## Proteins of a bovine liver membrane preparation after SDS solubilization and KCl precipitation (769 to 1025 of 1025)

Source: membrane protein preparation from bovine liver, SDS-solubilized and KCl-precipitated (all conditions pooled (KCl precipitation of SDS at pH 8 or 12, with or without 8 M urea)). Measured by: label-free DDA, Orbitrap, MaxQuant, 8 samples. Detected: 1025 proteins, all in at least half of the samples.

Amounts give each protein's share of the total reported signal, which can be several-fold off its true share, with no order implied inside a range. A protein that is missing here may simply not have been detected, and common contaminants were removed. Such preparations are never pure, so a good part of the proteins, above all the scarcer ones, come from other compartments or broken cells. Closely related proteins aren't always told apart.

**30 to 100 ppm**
gene	accession	name	known_location
ABCA10	A0A4W2ISC5	ATP binding cassette subfamily A member 10	
ACBD5	P07106	Acyl-CoA-binding domain-containing protein 5	peroxisome
ACO1	Q0VCU1	Cytoplasmic aconitate hydratase	cytoplasm and cytosol
ACOX1	Q3SZP5	Peroxisomal acyl-coenzyme A oxidase 1	peroxisome
ACSM3	F1MES1	medium-chain acyl-CoA ligase	
ACSS3	A7MB45	Acyl-CoA synthetase short-chain family member 3, mitochondrial	mitochondrion
ACTN1	Q3B7N2	Alpha-actinin-1	cytoplasm and cytoskeleton
AIMP1	A0AAA9T0J0	Aminoacyl tRNA synthetase complex interacting multifunctional protein 1	
AKR7A2	F1MZC0	Aldo-keto reductase family 7 member A2	
ALDH16A1	A6QR56	Aldehyde dehydrogenase family 16 member A1	
ALDH4A1	A7YWE4	Delta-1-pyrroline-5-carboxylate dehydrogenase, mitochondrial	mitochondrion
ALDH5A1	A0AAA9TRD5	Succinate-semialdehyde dehydrogenase, mitochondrial	
ANXA7	P20072	Annexin A7	
AP1B1	A0AAA9T8P4	AP complex subunit beta	
AP2A2	Q0VCK5	AP-2 complex subunit alpha-2	cell membrane and membrane
APEH	P80227	Acylamino-acid-releasing enzyme	cytoplasm
APOH	P17690	Beta-2-glycoprotein 1	secreted
APOL	Q3SZ27	MICOS complex subunit MIC27	mitochondrion
ATIC	Q0VCK0	Bifunctional purine biosynthesis protein ATIC	cytoplasm and cytosol
ATL2	A0A4W2GY97	Atlastin GTPase 2	
ATP11C	A0A4W2IBA7	Phospholipid-transporting ATPase	
ATP6V1A	P31404	V-type proton ATPase catalytic subunit A	cytoplasm and cytosol
BCAM	Q9MZ08	Basal cell adhesion molecule	cell membrane
BCKDHA	P11178	2-oxoisovalerate dehydrogenase subunit alpha, mitochondrial	mitochondrion
BoLA-DRA	W8S8L7	MHC class II antigen	
BoLA-DRB3	A0A873AHY0	MHC class II antigen	
C1S	Q0VCX1	Complement C1s subcomponent	secreted and cell surface
C2H2orf72	E1B7W2	Chromosome 2 C2orf72 homolog	
CAVIN2	F6PXE3	Caveolae associated protein 2	
CD58	A0A4W2I493	CD58 molecule	
CDH2	P19534	Cadherin-2	cell membrane and sarcolemma
COL1A1	P02453	Collagen alpha-1(I) chain	secreted and extracellular space
COPG1	P53620	Coatomer subunit gamma-1	cytoplasm and cytosol
DDX39B	Q3T147	Spliceosome RNA helicase DDX39B	nucleus and cytoplasm
DDX3X	G5E631	RNA helicase	
DNAJA2	Q2HJ94	DnaJ homolog subfamily A member 2	membrane
DNAJC3	Q27968	DnaJ homolog subfamily C member 3	endoplasmic reticulum
DPM1	Q1JQ93	Dolichol-phosphate mannosyltransferase subunit 1	endoplasmic reticulum
ECE1	A0AAF6ZDG3	Endothelin converting enzyme 1	
EEF1B	Q5E983	Elongation factor 1-beta	
EIF3I	Q5E966	Eukaryotic translation initiation factor 3 subunit I	cytoplasm
EMC1	A0A4W2H3G9	ER membrane protein complex subunit 1	
ENPP6	F1N5C8	Glycerophosphocholine choline phosphodiesterase ENPP6	cell membrane
ENTPD5	E1BPW0	Ectonucleoside triphosphate diphosphohydrolase 5	endoplasmic reticulum and secreted
FAH	A5PKH3	Fumarylacetoacetase	
FCGR2	Q28110	Low affinity immunoglobulin gamma Fc region receptor II	cell membrane
FKBP8	A0A3Q1LK42	peptidylprolyl isomerase	
FSCN1	Q3MHK9	Fascin	
GDI2	P50397	Rab GDP dissociation inhibitor beta	cytoplasm and membrane
GK5	Q08D86	Glycerol kinase 5	cytoplasm
GLDC	A0A4W2CUR8	Glycine cleavage system P protein	
GLOD4	A7MBI6	GLOD4 protein	
GLYCTK	Q2KJF7	Glycerate kinase	cytoplasm
GNAI3	Q3ZCA7	Guanine nucleotide-binding protein G(i) subunit alpha-3	
GNAQ	E1BA29	Guanine nucleotide-binding protein subunit alpha	
GRN	Q2HJI6	Granulin	
HADH	A0AAA9TPP3	3-hydroxyacyl-CoA dehydrogenase	
HPCAL1	P29105	Hippocalcin-like protein 1	membrane
HSDL2	A4FUZ6	Hydroxysteroid dehydrogenase-like protein 2	peroxisome and mitochondrion
HSPB6	Q148F8	Heat shock protein beta-6	cytoplasm and nucleus
HSPE1	P61603	10 kDa heat shock protein, mitochondrial	mitochondrion
KYAT3	Q0P5G4	Kynurenine--oxoglutarate transaminase 3	
LDAH	A0AAA9S4K4	Lipid droplet-associated hydrolase	
LDHA	P19858	L-lactate dehydrogenase A chain	cytoplasm
LOC113896117	A0A4W2G170	Bone marrow stromal cell antigen 2	
LPCAT3	Q3SZL3	Lysophospholipid acyltransferase 5	endoplasmic reticulum
MDH1	Q3T145	Malate dehydrogenase, cytoplasmic	cytoplasm and cytosol
MOGAT1	Q70VZ7	2-acylglycerol O-acyltransferase 1	endoplasmic reticulum
MOGS	A0A4W2EH44	Mannosyl-oligosaccharide glucosidase	
MYO1B	A0A3Q1MR81	Myosin IB	
MYO1C	Q27966	Unconventional myosin-Ic	cytoplasm and nucleus
NDUFA9	P34943	NADH dehydrogenase [ubiquinone] 1 alpha subcomplex subunit 9, mitochondrial	mitochondrion
NDUFB4	P48305	NADH dehydrogenase [ubiquinone] 1 beta subcomplex subunit 4	mitochondrion
NDUFB7	Q02368	NADH dehydrogenase [ubiquinone] 1 beta subcomplex subunit 7	mitochondrion
NME2/NME1-2/NME1-1	Q3T0Q4	Nucleoside diphosphate kinase B	cytoplasm and cell projection
Ociad1	Q5E948	OCIA domain-containing protein 1	endosome
ORM1	Q3SZR3	Alpha-1-acid glycoprotein	secreted
PABPC1	P61286	Polyadenylate-binding protein 1	cytoplasm and stress granule
PBXIP1	A6QLY7	Pre-B-cell leukemia transcription factor-interacting protein 1	cytoplasm and cytoskeleton
PCBP2	A0A4W2HQ28	Poly(rC) binding protein 2	
PCK1	Q8HYZ4	Phosphoenolpyruvate carboxykinase, cytosolic [GTP]	cytoplasm and cytosol
PECAM1	P51866	Platelet endothelial cell adhesion molecule	cell membrane and membrane raft
PFN1	P02584	Profilin-1	cytoplasm and cytoskeleton
PGLYRP1	Q8SPP7	Peptidoglycan recognition protein 1	secreted and cytoplasmic granule
PGM1	Q08DP0	Phosphoglucomutase-1	cytoplasm
PIGX	A0AAA9T8K9	Phosphatidylinositol-glycan biosynthesis class X protein	
PLP1	P04116	Myelin proteolipid protein	cell membrane and myelin membrane
PLS3	A7E3Q8	Plastin-3	cytoplasm
PPP2R1A	Q32PI5	Serine/threonine-protein phosphatase 2A 65 kDa regulatory subunit A alpha isoform	cytoplasm and nucleus
PSMB5	Q32KL2	Proteasome subunit beta type-5	cytoplasm and nucleus
PTRH2	Q3ZBL5	Peptidyl-tRNA hydrolase 2, mitochondrial	mitochondrion
RPL31	Q56JX3	Large ribosomal subunit protein eL31	cytoplasm
RPS7	A6H769	Small ribosomal subunit protein eS7	cytoplasm and cytoskeleton
RRAS2	A0A4W2FWM5	RAS related 2	
RUVBL1	A0A4W2DUZ8	RuvB-like helicase	
SCARB2	A0A4W2IAF9	Nucleoporin 54	
SEC61B	Q2NKT5	Protein transport protein Sec61 subunit beta	
SELENOI	Q17QM4	Ethanolaminephosphotransferase 1	endoplasmic reticulum
SLC22A1	A7MBE0	Solute carrier family 22 member 1	basolateral cell membrane and apical cell membrane
SPTB	A0A9E8ACK5	Spectrin beta chain	
STS	A0A4W2FIW6	Steroid sulfatase	
STT3B	A0A4W2G7K0	dolichyl-diphosphooligosaccharide--protein glycotransferase	
TBL2	A0AAA9S7F1	Transducin beta like 2	
TM9SF4	A5D7E2	Transmembrane 9 superfamily member 4	membrane and Golgi
TOMM70	Q08E34	Translocase of outer mitochondrial membrane 70	
UBE2N	Q0P5K3	Ubiquitin-conjugating enzyme E2 N	

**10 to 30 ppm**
gene	protein_id	protein
A0A4W2EDC0	A0A4W2EDC0	Sushi domain-containing protein
ABAT	Q9BGI0	4-aminobutyrate aminotransferase, mitochondrial
ABCB10	E1BL88	ATP binding cassette subfamily B member 10
ACADL	A0AAA9TID5	Acyl-CoA dehydrogenase long chain
ACTR1A	A0A4W2HRK0	Alpha-centractin
AGPAT3	Q32LK4	1-acylglycerol-3-phosphate O-acyltransferase 3
AIFM2	A5PJM4	Ferroptosis suppressor protein 1
AKR1A1	Q3ZCJ2	Aldo-keto reductase family 1 member A1
APRT	Q56JW4	Adenine phosphoribosyltransferase
ARCN1	P53619	Coatomer subunit delta
AS3MT	Q58DQ0	Arsenic (+3 oxidation state) methyltransferase
ATAD3	A7YWC4	ATPase family AAA domain-containing protein 3
ATP6V1B2	P31408	V-type proton ATPase subunit B, brain isoform
ATP6V1G1	P79251	V-type proton ATPase subunit G 1
BLMH	A0AAA9RZG4	Bleomycin hydrolase
CAPN2	Q27971	Calpain-2 catalytic subunit
CAPZA1	A4FUA8	F-actin-capping protein subunit alpha-1
CAPZB	P79136	F-actin-capping protein subunit beta
CD1D	A0A4W2DEC0	CD1D antigen, d polypeptide
CD302	A8WH74	CD302 antigen
CD46	F1N4W4	Membrane cofactor protein
CDK5RAP3	A0AAA9SAY5	CDK5 regulatory subunit associated protein 3
CLEC4G	A0AAA9SFQ5	C-type lectin domain family 4 member G
CLINT1	A7Z035	Clathrin interactor 1
CNDP2	Q3ZC84	Cytosolic non-specific dipeptidase
COL6A1	A0A4W2DH74	Collagen type VI alpha 1 chain
COMMD3	Q3SZ76	COMM domain-containing protein 3
COPB2	P35605	Coatomer subunit beta'
COQ3	Q3T131	Ubiquinone biosynthesis O-methyltransferase, mitochondrial
CTH	Q58DW2	Cystathionine gamma-lyase
CTNND1	E1BQ11	Catenin delta 1
CTSC	Q3ZCJ8	Dipeptidyl peptidase 1
CYCS	P62894	Cytochrome c
CYP39A1	A6H722	CYP39A1 protein
DDB1	A1A4K3	DNA damage-binding protein 1
DDC	P27718	Aromatic-L-amino-acid decarboxylase
DDRGK1	Q1LZB0	DDRGK domain-containing protein 1
DDX17	F6R9E0	RNA helicase
DPYD	Q28007	Dihydropyrimidine dehydrogenase [NADP(+)]
DST	A0A4W2BXB1	Dystonin
EHD4	E1BJV0	EH domain containing 4
EIF2AK2	A0AAA9SKC5	Eukaryotic translation initiation factor 2 alpha kinase 2
EIF3B	A7MB16	Eukaryotic translation initiation factor 3 subunit B
EIF3F	E1BLZ8	Eukaryotic translation initiation factor 3 subunit F
EIF3J	Q0VCU8	Eukaryotic translation initiation factor 3 subunit J
EIF4A3	Q2NL22	Eukaryotic initiation factor 4A-III
EPB41L2	A0A3Q1LWK1	Erythrocyte membrane protein band 4.1 like 2
EPHX2	A0A4W2EV35	AB hydrolase-1 domain-containing protein
ESD	Q08E20	S-formylglutathione hydrolase
ETFB	Q2TBV3	Electron transfer flavoprotein subunit beta
FAAH	A0AAA9SDQ5	fatty acid amide hydrolase
FARP1	F1MFC6	FERM, ARHGEF and pleckstrin domain-containing protein 1
GFPT1	A0AAA9TVD5	glutamine--fructose-6-phosphate transaminase (isomerizing)
GLO1	A4FUZ1	Lactoylglutathione lyase
GNE	F1MIL9	Glucosamine (UDP-N-acetyl)-2-epimerase/N-acetylmannosamine kinase
GOLIM4	E1BAB5	Golgi integral membrane protein 4
GSTK1	A0AAA9SM31	Glutathione S-transferase kappa 1
GSTO1	A0A4W2FVM4	Glutathione-dependent dehydroascorbate reductase
HDGF	Q9XSK7	Hepatoma-derived growth factor
HM13	A0A4W2ED38	Histocompatibility minor 13
HMGCL	Q29448	Hydroxymethylglutaryl-CoA lyase, mitochondrial
HNRNPA1	P09867	Heterogeneous nuclear ribonucleoprotein A1
HNRNPA3	A0AAA9SCZ0	Heteroous nuclear ribonucleoprotein A3
HNRNPU	Q08DH6	HNRNPU protein
HSD17B2	Q0PHW6	17-beta hydroxysteroid dehydrogenase 2
HSD17B8	Q32S21	Hydroxysteroid 17-beta dehydrogenase 8
ILK	Q3SWY2	Scaffold protein ILK
KCTD12	A0A4W2F4N5	Potassium channel tetramerization domain containing 12
KRAS	A0A4W2HAB6	small monomeric GTPase
LOC113883517	A0A4W2DVV2	medium-chain acyl-CoA ligase
LOC113896075	A0A4W2HW74	Docosahexaenoic acid omega-hydroxylase CYP4F3-like
LOC506828	F1MJK3	Pregnancy zone protein
LRRC59	Q5E9X4	Leucine-rich repeat-containing protein 59
MACROD1	Q2KHU5	ADP-ribose glycohydrolase MACROD1
MAN2A1	A0A4W2F6H5	Alpha-mannosidase
MATR3	A0A4W2FRB1	Matrin 3
MDH2	Q32LG3	Malate dehydrogenase, mitochondrial
MRC1	F1MWM8	Mannose receptor C-type 1
MTSS1	A0A3Q1LL14	MTSS I-BAR domain containing 1
MTTP	P55156	Microsomal triglyceride transfer protein large subunit
NDUFA2	Q02370	NADH dehydrogenase [ubiquinone] 1 alpha subcomplex subunit 2
NDUFA5	P23935	NADH dehydrogenase [ubiquinone] 1 alpha subcomplex subunit 5
NDUFAB1	P52505	Acyl carrier protein, mitochondrial
NDUFB9	Q02369	NADH dehydrogenase [ubiquinone] 1 beta subcomplex subunit 9
NDUFS2	P17694	NADH dehydrogenase [ubiquinone] iron-sulfur protein 2, mitochondrial
NDUFS7	P42026	NADH dehydrogenase [ubiquinone] iron-sulfur protein 7, mitochondrial
OSBP	E1BPW1	Oxysterol-binding protein
PDCD6IP	E1BKM4	Programmed cell death 6 interacting protein
PDXK	Q0II59	Pyridoxal kinase
PEX19	Q3SZD1	Peroxisomal biogenesis factor 19
PFKL	A1A4J1	ATP-dependent 6-phosphofructokinase, liver type
PSMD1	A7MBA2	26S proteasome non-ATPase regulatory subunit 1
PSMD3	Q2KJ46	26S proteasome non-ATPase regulatory subunit 3
PTGR3	Q24K16	Prostaglandin reductase-3
RAB7A	Q3T0F5	Ras-related protein Rab-7a
RAC2	Q9TU25	Ras-related C3 botulinum toxin substrate 2
RAD23B	Q29RK4	UV excision repair protein RAD23 homolog B
RARS1	A7YW98	Arginine--tRNA ligase, cytoplasmic
RDH11	E1BM93	Retinol dehydrogenase 11
RMDN2	A0AAA9S0K6	Regulator of microtubule dynamics protein 2
RPS12	Q76I81	Small ribosomal subunit protein eS12
RPS21	Q32PB8	Small ribosomal subunit protein eS21
RPS3A	Q56JV9	Small ribosomal subunit protein eS1
RTCB	Q5E9T9	RNA-splicing ligase RtcB homolog
SCLY	A2VDS1	Selenocysteine lyase
SEC11A	P67810	Signal peptidase complex catalytic subunit SEC11A
SEC24C	A0A4W2BY71	SEC24 homolog C, COPII coat complex component
SEC63	E1B7B1	SEC63 homolog, protein translocation regulator
SFPQ	A0A4W2DF70	Splicing factor proline and glutamine rich
SIRT2	F6QK60	NAD-dependent protein deacetylase sirtuin-2
SLC29A1	A0A4W2CES4	Heat shock protein HSP 90-beta
SND1	Q863B3	Staphylococcal nuclease domain-containing protein 1
SNRPD3	A0A4W2CMC4	Small nuclear ribonucleoprotein Sm D3
SNTB1	F1MDV3	Syntrophin beta 1
SNX3	Q1RMH8	Sorting nexin-3
SRI	A0A4W2D803	Sorcin
SYPL1	A0A3S5ZPC1	Synaptophysin like 1
TARS1	Q3ZBV8	Threonine--tRNA ligase 1, cytoplasmic
TM9SF2	F1N672	Transmembrane 9 superfamily member
VARS1	A0A4W2G877	Valine--tRNA ligase
VKORC1L1	A0A4W2H1X6	Vitamin K epoxide reductase complex subunit 1 like 1
XYLB	Q3SYZ6	Xylulose kinase
YWHAQ	Q3SZI4	14-3-3 protein theta

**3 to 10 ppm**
gene	accession	name	known_location
AGXT2	Q17QF0	Alanine--glyoxylate aminotransferase 2, mitochondrial	mitochondrion
AMACR	Q148I9	AMACR protein	
ARMC10	A0A4W2F3T9	Armadillo repeat containing 10	
CTSB	P07688	Cathepsin B	lysosome and melanosome
DCTN2	Q3ZCF0	Dynactin subunit 2	cytoplasm and cytoskeleton
EGFR	E0AE18	Receptor protein-tyrosine kinase	
EPM2AIP1	A0AAA9T2N9	EPM2A interacting protein 1	
ERP29	P81623	Endoplasmic reticulum resident protein 29	endoplasmic reticulum and melanosome
FBN1	P98133	Fibrillin-1	secreted and extracellular space
GNG12	Q28024	Guanine nucleotide-binding protein G(I)/G(S)/G(O) subunit gamma-12	cell membrane
LONP1	Q59HJ6	Lon protease homolog, mitochondrial	mitochondrion
LPGAT1	A0AAF6DMF0	Lysophosphatidylglycerol acyltransferase 1	
PTGES2	Q66LN0	Prostaglandin E synthase 2	microsome membrane and cytoplasm
PURA	A0A4W2FT76	Purine rich element binding protein A	
RBBP7	Q3SWX8	Histone-binding protein RBBP7	nucleus
RMDN3	Q1JQC5	Regulator of microtubule dynamics protein 3	mitochondrion and cytoplasm
S100A10	P60902	Protein S100-A10	
SARS1	Q9GMB8	Serine--tRNA ligase, cytoplasmic	cytoplasm and nucleus
SEC61A1	Q5EA68	Protein transport protein Sec61 subunit alpha isoform 1	endoplasmic reticulum
SLC6A11	A0AAA9T1C7	Transporter	
SORL1	A0A3Q1LMP0	Sortilin-related receptor	
SSBP1	Q32PB0	Single-stranded DNA-binding protein, mitochondrial	mitochondrion
STRAP	Q5E959	Serine-threonine kinase receptor-associated protein	cytoplasm and nucleus
STXBP2	Q2NL10	Syntaxin-binding protein 2	
TMX1	Q0Z7W6	Thioredoxin-related transmembrane protein 1	endoplasmic reticulum and mitochondrion

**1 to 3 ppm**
gene_name	accession	name
ECPAS	A0A3Q1LKA4	Ecm29 proteasome adaptor and scaffold
HMGA1	Q0VC27	High mobility group protein HMG-I/HMG-Y

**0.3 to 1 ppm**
symbol	accession	description	known_location
CSNK2A1	P68399	Casein kinase II subunit alpha	nucleus